**EIF5A, Eukaryotic translation initiation factor 5A in Sus scrofa**

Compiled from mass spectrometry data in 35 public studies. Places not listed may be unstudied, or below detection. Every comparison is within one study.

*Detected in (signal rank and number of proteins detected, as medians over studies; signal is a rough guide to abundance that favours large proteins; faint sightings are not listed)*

- pancreatic ductal organoids  no. 72 of 8300 (1 study)
- peripheral blood mononuclear cells  no. 47 of 2800 (1 study)
- liver  no. 140 of 5600 (1 study)
- pancreas  no. 270 of 6500 (2 studies, 100 to 440)
- jejunum (Sus scrofa domesticus with Porcine epidemic diarrhea virus)  no. 120 of 1300 (1 study)
- fermented sausage (Sus scrofa with Lactococcus lactis)  no. 160 of 1900 (1 study)
- airway leukocytes  no. 190 of 2400 (1 study)
- endometrium  no. 340 of 5100 (1 study)
- IPEC-J2 cells (Sus scrofa with Salmonella enterica)  no. 220 of 2100 (1 study)
- jejunum  no. 190 of 1300 (1 study)
- small intestine submucosa  no. 210 of 1300 (1 study)
- skeletal muscle  no. 260 of 1900 (2 studies, 200 to 310)
- lung lower lobe  no. 340 of 3200 (1 study)
- lung  no. 390 of 4200 (2 studies, 300 to 480)
- skeletal muscle  no. 170 of 780 (1 study)
- cerebral cortex  no. 420 of 4600 (1 study)
- IPEC-J2 cells  no. 290 of 2000 (1 study)
- lung upper lobe  no. 350 of 2900 (1 study)
- lung  no. 470 of 4600 (1 study)
- artery  no. 340 of 2100 (1 study)
- anterior pituitary cells  no. 600 of 6400 (1 study)
- granulosa cells  no. 460 of 3700 (2 studies, 220 to 700)
- kidney  no. 490 of 3300 (1 study)
- vocal fold  no. 370 of 1600 (1 study)
- ileum  no. 550 of 3300 (1 study)
- cecum  no. 570 of 3500 (1 study)
- caudate nucleus  no. 770 of 5100 (1 study)
- oocytes  no. 470 of 1700 (1 study)
- heart left ventricle  no. 430 of 1300 (1 study)
- heart  no. 480 of 1400 (1 study)
- distal colon  no. 790 of 3200 (1 study)
- breast  no. 680 of 2200 (1 study)
- stomach fundus  no. 720 of 2400 (1 study)
- stomach pylorus  no. 920 of 3000 (1 study)
- proximal colon  no. 990 of 3500 (1 study)
- blood plasma  no. 550 of 1000 (1 study)
- heart  no. 870 of 2400 (1 study)
- sperm  no. 820 of 1700 (1 study)
- jejunum  no. 1200 of 3500 (1 study)
- duodenum  no. 1300 of 3500 (1 study)
- glomerulus  no. 870 of 1400 (1 study)
- pituitary gland  no. 2400 of 6400 (1 study)

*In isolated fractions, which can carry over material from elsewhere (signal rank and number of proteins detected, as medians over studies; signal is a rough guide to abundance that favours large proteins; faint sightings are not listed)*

- artery, decellularized extracellular matrix  no. 230 of 2400 (1 study)
- liver, microsomes  no. 220 of 1600 (1 study)
- seminal plasma, extracellular vesicles  no. 340 of 1700 (2 studies, 320 to 370)
- gastric parietal cells, stimulation-associated vesicles  no. 590 of 2400 (1 study)
- gastric parietal cells, tubulovesicles  no. 660 of 2400 (1 study)